## Gallus gallus small nuclear ribonucleoprotein Sm D2 (XP_040511036.2)

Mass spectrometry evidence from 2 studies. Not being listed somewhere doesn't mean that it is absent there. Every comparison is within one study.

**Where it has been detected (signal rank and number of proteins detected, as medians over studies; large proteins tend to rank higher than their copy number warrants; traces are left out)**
DF-1 cells (Gallus gallus with Infectious bursal disease virus): #1100 of 2900 (1 study)
upper beak epithelium: #920 of 1500 (1 study)
egg tooth: #960 of 1400 (1 study)
DF-1 cells: #1700 of 2800 (1 study)